Title: Tcc2i18.5, Putative 40S ribosomal protein S15, Trypanosoma cruzi

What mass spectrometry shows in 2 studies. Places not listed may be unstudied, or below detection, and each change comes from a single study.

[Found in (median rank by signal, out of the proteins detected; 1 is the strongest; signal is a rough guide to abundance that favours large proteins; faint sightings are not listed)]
* cultured cells: no. 60 of 1900 (1 study)
* cultured cells: no. 650 of 2600 (2 studies, 130 to 1200)
* cultured cells (Trypanosoma cruzi with Rattus norvegicus): no. 1200 of 3100 (1 study)

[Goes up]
* cell-derived trypomastigotes vs epimastigotes — Trypanosoma cruzi Sylvio X10 cell culture-derived trypomastigotes from infected H9-C2 cardiomyocyte cultures vs Trypanosoma cruzi Sylvio X10 epimastigotes from axenic culture — 2.4-fold (n=4)